# PE 20:0_18:1

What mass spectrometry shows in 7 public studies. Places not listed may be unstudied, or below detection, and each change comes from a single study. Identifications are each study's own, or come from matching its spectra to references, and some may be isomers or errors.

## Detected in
skeletal muscle (Danio rerio)  1 study
head (Drosophila melanogaster)  1 study
whole body (Haemonchus contortus)  1 study
HEK293 cells (Homo sapiens)  1 study
A375 cells (Homo sapiens)  1 study
HCT116 spheroids (Homo sapiens)  1 study
HT-29 spheroids (Homo sapiens)  1 study
optic tectum (Xenopus laevis)  1 study

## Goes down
vemurafenib-resistant vs parental [human A375 melanoma cells]: 2.2x (n=4)